**Cricetulus griseus I79_012084, Serine/arginine repetitive matrix protein 1**

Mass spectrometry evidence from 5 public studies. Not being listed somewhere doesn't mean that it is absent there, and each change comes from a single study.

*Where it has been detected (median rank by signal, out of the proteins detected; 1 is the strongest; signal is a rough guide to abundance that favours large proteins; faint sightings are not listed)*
* CHO-K1GS cells: no. 480 of 4700 (1 study)
* CHO-K1 cells: no. 1300 of 3700 (4 studies, 370 to 1600)
* V79 cells: no. 1400 of 2200 (1 study)

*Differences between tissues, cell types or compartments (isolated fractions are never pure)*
* Cricetulus griseus CHO-K1 cells | small extracellular vesicles vs microvesicles, late death phase | quantified only in MV late death (n=2)